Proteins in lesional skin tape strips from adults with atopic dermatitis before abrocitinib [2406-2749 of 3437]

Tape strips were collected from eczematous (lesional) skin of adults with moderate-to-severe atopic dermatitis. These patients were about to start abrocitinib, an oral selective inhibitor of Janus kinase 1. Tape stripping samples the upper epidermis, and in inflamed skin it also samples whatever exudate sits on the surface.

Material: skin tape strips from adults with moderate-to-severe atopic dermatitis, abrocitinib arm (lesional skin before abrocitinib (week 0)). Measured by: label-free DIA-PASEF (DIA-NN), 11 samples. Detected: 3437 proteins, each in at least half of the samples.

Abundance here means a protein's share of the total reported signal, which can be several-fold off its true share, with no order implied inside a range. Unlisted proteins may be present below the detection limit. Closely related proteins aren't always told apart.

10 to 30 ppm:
- AACS – Acetoacetyl-CoA synthetase
- AAMP – Angio-associated migratory cell protein
- ABCB6 – ATP-binding cassette sub-family B member 6
- ABHD6 – Monoacylglycerol lipase ABHD6
- ABLIM2 – Actin-binding LIM protein 2
- ACP2 – Lysosomal acid phosphatase
- ACP5 – Tartrate-resistant acid phosphatase type 5
- ACSS2 – Acetyl-coenzyme A synthetase, cytoplasmic
- AFG2B – ATPase family gene 2 protein homolog B
- ALDH4A1 – Delta-1-pyrroline-5-carboxylate dehydrogenase, mitochondrial
- ANKRD13A – Ankyrin repeat domain-containing protein 13A
- ANO8 – Anoctamin-8
- ANP32E – Acidic leucine-rich nuclear phosphoprotein 32 family member E
- AP1M1 – AP-1 complex subunit mu-1
- APIP – Methylthioribulose-1-phosphate dehydratase
- ARHGEF5 – Rho guanine nucleotide exchange factor 5
- ARIH1 – E3 ubiquitin-protein ligase ARIH1
- ARSA – Arylsulfatase A
- ATP13A4 – Probable cation-transporting ATPase 13A4
- ATP2B1 – Plasma membrane calcium-transporting ATPase 1
- ATP2C1 – Calcium-transporting ATPase type 2C member 1
- ATP2C2 – Calcium-transporting ATPase type 2C member 2
- ATP7A – Copper-transporting ATPase 1
- ATXN3 – Ataxin-3
- BABAM2 – BRISC and BRCA1-A complex member 2
- BACC1 – BPTF-associated chromatin complex component 1
- BAG5 – BAG family molecular chaperone regulator 5
- BAX – Apoptosis regulator BAX
- BCAP29 – B-cell receptor-associated protein 29
- BCHE – Cholinesterase
- BCKDHB – 2-oxoisovalerate dehydrogenase subunit beta, mitochondrial
- BLOC1S1 – Biogenesis of lysosome-related organelles complex 1 subunit 1
- BORCS5 – BLOC-1-related complex subunit 5
- BPNT2 – Golgi-resident adenosine 3',5'-bisphosphate 3'-phosphatase
- CA6 – Carbonic anhydrase 6
- CALU – Calumenin
- CASP4 – Caspase-4
- CASZ1 – Zinc finger protein castor homolog 1
- CAV1 – Caveolin-1
- CBX3 – Chromobox protein homolog 3
- CCAR1 – Cell division cycle and apoptosis regulator protein 1
- CD207 – C-type lectin domain family 4 member K
- CEACAM8 – Cell adhesion molecule CEACAM8
- CFHR2 – Complement factor H-related protein 2
- CHCHD3 – MICOS complex subunit MIC19
- CHMP1A – Charged multivesicular body protein 1a
- CLCN3 – H(+)/Cl(-) exchange transporter 3
- CLPX – ATP-dependent clpX-like chaperone, mitochondrial
- CMIP – C-Maf-inducing protein
- CNNM4 – Metal transporter CNNM4
- CNPY2 – Protein canopy homolog 2
- CNTN1 – Contactin-1
- COG7 – Conserved oligomeric Golgi complex subunit 7
- COL18A1 – Collagen alpha-1(XVIII) chain
- COL6A1 – Collagen alpha-1(VI) chain
- COL6A3 – Collagen alpha-3(VI) chain
- COMMD10 – COMM domain-containing protein 10
- COMMD4 – COMM domain-containing protein 4
- COMT – Catechol O-methyltransferase
- COPG2 – Coatomer subunit gamma-2
- COPS3 – COP9 signalosome complex subunit 3
- COPS6 – COP9 signalosome complex subunit 6
- CORO7 – Coronin-7
- COX7A2L – Cytochrome c oxidase subunit 7A2-like, mitochondrial
- CRIP1 – Cysteine-rich protein 1
- CROT – Peroxisomal carnitine O-octanoyltransferase
- CRP – C-reactive protein
- CTSZ – Cathepsin Z
- CUX1 – Protein CASP
- DCPS – m7GpppX diphosphatase
- DDAH1 – N(G),N(G)-dimethylarginine dimethylaminohydrolase 1
- DDX42 – ATP-dependent RNA helicase DDX42
- DHRS4 – Dehydrogenase/reductase SDR family member 4
- DHX36 – ATP-dependent DNA/RNA helicase DHX36
- DIP2A – Disco-interacting protein 2 homolog A
- DLD – Dihydrolipoyl dehydrogenase, mitochondrial
- DOP1B – Protein DOP1B
- DRG1 – Developmentally-regulated GTP-binding protein 1
- DYSF – Dysferlin
- ECHS1 – Enoyl-CoA hydratase, mitochondrial
- EEFSEC – Selenocysteine-specific elongation factor
- EFEMP1 – EGF-containing fibulin-like extracellular matrix protein 1
- EHBP1L1 – EH domain-binding protein 1-like protein 1
- ELP3 – Elongator complex protein 3
- EML3 – Echinoderm microtubule-associated protein-like 3
- EPHA2 – Ephrin type-A receptor 2
- ERAP2 – Endoplasmic reticulum aminopeptidase 2
- ERC1 – ELKS/Rab6-interacting/CAST family member 1
- ERGIC1 – Endoplasmic reticulum-Golgi intermediate compartment protein 1
- EXOC5 – Exocyst complex component 5
- F5 – Coagulation factor V
- F9 – Coagulation factor IX
- FAM98A – Protein FAM98A
- FBXO2 – F-box only protein 2
- FERMT3 – Fermitin family homolog 3
- FKBP9 – Peptidyl-prolyl cis-trans isomerase FKBP9
- FRRS1 – Ferric-chelate reductase 1
- FTL – Ferritin light chain
- FUCA2 – Plasma alpha-L-fucosidase
- FYCO1 – FYVE and coiled-coil domain-containing protein 1
- GADD45A – Growth arrest and DNA damage-inducible protein GADD45 alpha
- GALNS – N-acetylgalactosamine-6-sulfatase
- GALNT6 – Polypeptide N-acetylgalactosaminyltransferase 6
- GCLC – Glutamate--cysteine ligase catalytic subunit
- GLMN – Glomulin
- GNAQ – Guanine nucleotide-binding protein G(q) subunit alpha
- GNB4 – Guanine nucleotide-binding protein subunit beta-4
- GNL1 – Guanine nucleotide-binding protein-like 1
- GNPAT – Dihydroxyacetone phosphate acyltransferase
- GNPNAT1 – Glucosamine 6-phosphate N-acetyltransferase
- GOLGA4 – Golgin subfamily A member 4
- GPR107 – Protein GPR107
- GSKIP – GSK3B-interacting protein
- GTPBP1 – GTP-binding protein 1
- GTPBP2 – GTP-binding protein 2
- GTPBP4 – GTP-binding protein 4
- GUK1 – Guanylate kinase
- HACD3 – Very-long-chain (3R)-3-hydroxyacyl-CoA dehydratase 3
- HADH – Hydroxyacyl-coenzyme A dehydrogenase, mitochondrial
- HCLS1 – Hematopoietic lineage cell-specific protein
- HDAC2 – Histone deacetylase 2
- HLA-DQB1 – HLA class II histocompatibility antigen, DQ beta 1 chain
- HNRNPA0 – Heterogeneous nuclear ribonucleoprotein A0
- HOOK3 – Protein Hook homolog 3
- HS1BP3 – HCLS1-binding protein 3
- ICAM1 – Intercellular adhesion molecule 1
- IDH3G – Isocitrate dehydrogenase [NAD] subunit gamma, mitochondrial
- IGBP1 – Immunoglobulin-binding protein 1
- IGHV6-1 – Immunoglobulin heavy variable 6-1
- IGLV8-61 – Immunoglobulin lambda variable 8-61
- IKBKB – Inhibitor of nuclear factor kappa-B kinase subunit beta
- IL1F10 – Interleukin-1 family member 10
- INPP5K – Inositol polyphosphate 5-phosphatase K
- INTS2 – Integrator complex subunit 2
- IPO9 – Importin-9
- ITPA – Inosine triphosphate pyrophosphatase
- KCTD12 – BTB/POZ domain-containing protein KCTD12
- KCTD5 – BTB/POZ domain-containing protein KCTD5
- KIAA2013 – Uncharacterized protein KIAA2013
- KLHL21 – Kelch-like protein 21
- KPNA4 – Importin subunit alpha-3
- KRT38 – Keratin, type I cuticular Ha8
- KRTAP24-1 – Keratin-associated protein 24-1
- KYNU – Kynureninase
- LCMT1 – Leucine carboxyl methyltransferase 1
- LDLR – Low-density lipoprotein receptor
- LIMA1 – LIM domain and actin-binding protein 1
- LRCH1 – Leucine-rich repeat and calponin homology domain-containing protein 1
- LRRC1 – Leucine-rich repeat-containing protein 1
- LRRC40 – Leucine-rich repeat-containing protein 40
- LRRC57 – Leucine-rich repeat-containing protein 57
- LSM12 – Protein LSM12
- LTN1 – E3 ubiquitin-protein ligase listerin
- LUC7L3 – Luc7-like protein 3
- LZTFL1 – Leucine zipper transcription factor-like protein 1
- MAN2B2 – Epididymis-specific alpha-mannosidase
- MAN2C1 – Alpha-mannosidase 2C1
- MAOB – Amine oxidase [flavin-containing] B
- MAPKAPK2 – MAP kinase-activated protein kinase 2
- MBNL1 – Muscleblind-like protein 1
- MDP1 – Magnesium-dependent phosphatase 1
- METTL9 – Protein-L-histidine N-pros-methyltransferase
- MLF2 – Myeloid leukemia factor 2
- MMS19 – MMS19 nucleotide excision repair protein homolog
- MON2 – Protein MON2 homolog
- MPRIP – Myosin phosphatase Rho-interacting protein
- MROH6 – Maestro heat-like repeat-containing protein family member 6
- MRPL12 – Large ribosomal subunit protein bL12m
- MRTO4 – mRNA turnover protein 4 homolog
- MST1 – Hepatocyte growth factor-like protein
- MTDH – Protein LYRIC
- MTMR1 – Phosphatidylinositol-3-phosphate phosphatase MTMR1
- MTOR – Serine/threonine-protein kinase mTOR
- MVB12A – Multivesicular body subunit 12A
- MYH10 – Myosin-10
- NAA10 – N-alpha-acetyltransferase 10
- NAGLU – Alpha-N-acetylglucosaminidase
- NAT10 – RNA cytidine acetyltransferase
- NCBP1 – Nuclear cap-binding protein subunit 1
- NCF4 – Neutrophil cytosol factor 4
- NCK2 – Cytoplasmic protein NCK2
- NDUFAB1 – Acyl carrier protein, mitochondrial
- NDUFB7 – NADH dehydrogenase [ubiquinone] 1 beta subcomplex subunit 7
- NELFCD – Negative elongation factor C/D
- NEU1 – Sialidase-1
- NHLRC2 – NHL repeat-containing protein 2
- NIPSNAP1 – Protein NipSnap homolog 1
- NME3 – Nucleoside diphosphate kinase 3
- NMES1 – Normal mucosa of esophagus-specific gene 1 protein
- NMNAT1 – Nicotinamide/nicotinic acid mononucleotide adenylyltransferase 1
- NOL3 – Nucleolar protein 3
- NRAS – GTPase NRas
- NUDT16L1 – Tudor-interacting repair regulator protein
- NUP107 – Nuclear pore complex protein Nup107
- NUP133 – Nuclear pore complex protein Nup133
- NUP37 – Nucleoporin Nup37
- OAS1 – 2'-5'-oligoadenylate synthase 1
- OAS2 – 2'-5'-oligoadenylate synthase 2
- OCIAD1 – OCIA domain-containing protein 1
- OCIAD2 – OCIA domain-containing protein 2
- ORMDL2 – ORM1-like protein 2
- PADI2 – Protein-arginine deiminase type-2
- PAK2 – Serine/threonine-protein kinase PAK 2
- PAK4 – Serine/threonine-protein kinase PAK 4
- PARD6G – Partitioning defective 6 homolog gamma
- PARP4 – Protein mono-ADP-ribosyltransferase PARP4
- PAWR – PRKC apoptosis WT1 regulator protein
- PCBD1 – Pterin-4-alpha-carbinolamine dehydratase
- PCNA – Proliferating cell nuclear antigen
- PCOLCE – Procollagen C-endopeptidase enhancer 1
- PEA15 – Astrocytic phosphoprotein PEA-15
- PELP1 – Proline-, glutamic acid- and leucine-rich protein 1
- PFAS – Phosphoribosylformylglycinamidine synthase
- PFKM – ATP-dependent 6-phosphofructokinase, muscle type
- PHAF1 – Phagosome assembly factor 1
- PIGR – Polymeric immunoglobulin receptor
- PIGU – GPI-anchor transamidase component PIGU
- PIM1 – Serine/threonine-protein kinase pim-1
- PKN2 – Serine/threonine-protein kinase N2
- PLCG1 – 1-phosphatidylinositol 4,5-bisphosphate phosphodiesterase gamma-1
- PNPLA6 – Patatin-like phospholipase domain-containing protein 6
- POLR2B – DNA-directed RNA polymerase II subunit RPB2
- PPIC – Peptidyl-prolyl cis-trans isomerase C
- PPM1A – Protein phosphatase 1A
- PPP6C – Serine/threonine-protein phosphatase 6 catalytic subunit
- PROM2 – Prominin-2
- PRPF31 – U4/U6 small nuclear ribonucleoprotein Prp31
- PTPN12 – Tyrosine-protein phosphatase non-receptor type 12
- QDPR – Dihydropteridine reductase
- RAB31 – Ras-related protein Rab-31
- RAB3GAP1 – Rab3 GTPase-activating protein catalytic subunit
- RABEP2 – Rab GTPase-binding effector protein 2
- RABGAP1 – Rab GTPase-activating protein 1
- RABGEF1 – Rab5 GDP/GTP exchange factor
- RABL6 – Rab-like protein 6
- RAD21 – Double-strand-break repair protein rad21 homolog
- RAE1 – mRNA export factor RAE1
- RBM12 – RNA-binding protein 12
- RBP1 – Retinol-binding protein 1
- REEP5 – Receptor expression-enhancing protein 5
- REPS1 – RalBP1-associated Eps domain-containing protein 1
- RIC8A – Chaperone Ric-8A
- RIDA – 2-iminobutanoate/2-iminopropanoate deaminase
- RNF167 – E3 ubiquitin-protein ligase RNF167
- RNF223 – RING finger protein 223
- RNMT – mRNA cap guanine-N(7) methyltransferase
- ROCK2 – Rho-associated protein kinase 2
- RPIA – Ribose-5-phosphate isomerase
- RPTOR – Regulatory-associated protein of mTOR
- SAE1 – SUMO-activating enzyme subunit 1
- SBF1 – Myotubularin-related protein 5
- SCAMP3 – Secretory carrier-associated membrane protein 3
- SCRIB – Protein scribble homolog
- SCRN1 – Secernin-1
- SEC14L2 – SEC14-like protein 2
- SEC23A – Protein transport protein Sec23A
- SEC63 – Translocation protein SEC63 homolog
- SF3A3 – Splicing factor 3A subunit 3
- SF3B4 – Splicing factor 3B subunit 4
- SF3B5 – Splicing factor 3B subunit 5
- SF3B6 – Splicing factor 3B subunit 6
- SGTA – Small glutamine-rich tetratricopeptide repeat-containing protein alpha
- SHPK – Sedoheptulokinase
- SIDT2 – SID1 transmembrane family member 2
- SIGMAR1 – Sigma non-opioid intracellular receptor 1
- SLC12A6/SLC12A4 – Solute carrier family 12 member 6
- SLC35F6 – Solute carrier family 35 member F6
- SLC3A2 – Amino acid transporter heavy chain SLC3A2
- SLC44A1 – Choline transporter-like protein 1
- SLC44A2 – Choline transporter-like protein 2
- SMARCA1 – SWI/SNF-related matrix-associated actin-dependent regulator of chromatin subfamily A member 1
- SMARCA4 – SWI/SNF-related matrix-associated actin-dependent regulator of chromatin subfamily A member 4
- SMC3 – Structural maintenance of chromosomes protein 3
- SNX27 – Sorting nexin-27
- SON – Protein SON
- SP100 – Nuclear autoantigen Sp-100
- SPG21 – Maspardin
- SPPL2A – Signal peptide peptidase-like 2A
- SPRYD4 – SPRY domain-containing protein 4
- SPRYD7 – SPRY domain-containing protein 7
- SPTLC2 – Serine palmitoyltransferase 2
- SPTLC3 – Serine palmitoyltransferase 3
- SRRT – Serrate RNA effector molecule homolog
- SRSF6 – Serine/arginine-rich splicing factor 6
- STAM2 – Signal transducing adapter molecule 2
- STAMBP – STAM-binding protein
- STAT6 – Signal transducer and activator of transcription 6
- STK26 – Serine/threonine-protein kinase 26
- STK4 – Serine/threonine-protein kinase 4
- STUB1 – E3 ubiquitin-protein ligase CHIP
- TARDBP – TAR DNA-binding protein 43
- TBC1D2 – TBC1 domain family member 2A
- TBC1D9B – TBC1 domain family member 9B
- TBCC – Tubulin-specific chaperone C
- TBCD – Tubulin-specific chaperone D
- TBK1 – Serine/threonine-protein kinase TBK1
- TBL2 – Transducin beta-like protein 2
- TCERG1 – Transcription elongation regulator 1
- TCP11L2 – T-complex protein 11-like protein 2
- TEX2 – Testis-expressed protein 2
- THOC6 – THO complex subunit 6
- TIAL1 – Nucleolysin TIAR
- TIPRL – TIP41-like protein
- TMPRSS13 – Transmembrane protease serine 13
- TMX2 – Thioredoxin-related transmembrane protein 2
- TMX3 – Protein disulfide-isomerase TMX3
- TOMM34 – Mitochondrial import receptor subunit TOM34
- TOR1A – Torsin-1A
- TRAPPC1 – Trafficking protein particle complex subunit 1
- TRAPPC11 – Trafficking protein particle complex subunit 11
- TRAPPC3 – Trafficking protein particle complex subunit 3
- TRAPPC4 – Trafficking protein particle complex subunit 4
- TRAPPC6B – Trafficking protein particle complex subunit 6B
- TREX1 – Three-prime repair exonuclease 1
- TRIM4 – E3 ubiquitin-protein ligase TRIM4
- TRIM47 – E3 ubiquitin-protein ligase TRIM47
- TRMT10C – tRNA methyltransferase 10 homolog C
- UACA – Uveal autoantigen with coiled-coil domains and ankyrin repeats
- UBA3 – NEDD8-activating enzyme E1 catalytic subunit
- UBE2H – Ubiquitin-conjugating enzyme E2 H
- UBE2I – SUMO-conjugating enzyme UBC9
- UBE3A – Ubiquitin-protein ligase E3A
- UFSP2 – Ufm1-specific protease 2
- USE1 – Vesicle transport protein USE1
- USP2 – Ubiquitin carboxyl-terminal hydrolase 2
- USP24 – Ubiquitin carboxyl-terminal hydrolase 24
- USP47 – Ubiquitin carboxyl-terminal hydrolase 47
- VAMP8 – Vesicle-associated membrane protein 8
- VPS13A – Intermembrane lipid transfer protein VPS13A
- VPS16 – Vacuolar protein sorting-associated protein 16 homolog
- VPS26B – Vacuolar protein sorting-associated protein 26B
- VPS26C – Vacuolar protein sorting-associated protein 26C
- VPS39 – Vam6/Vps39-like protein
- VPS53 – Vacuolar protein sorting-associated protein 53 homolog
- VSIG8 – V-set and immunoglobulin domain-containing protein 8
- WASHC4 – WASH complex subunit 4
- WDFY1 – WD repeat and FYVE domain-containing protein 1
- WDFY2 – WD repeat and FYVE domain-containing protein 2
- WNK1 – Serine/threonine-protein kinase WNK1
- XRN1 – 5'-3' exoribonuclease 1
- XRN2 – 5'-3' exoribonuclease 2
- YTHDC2 – 3'-5' RNA helicase YTHDC2
- ZSWIM8 – Zinc finger SWIM domain-containing protein 8
- ZW10 – Centromere/kinetochore protein zw10 homolog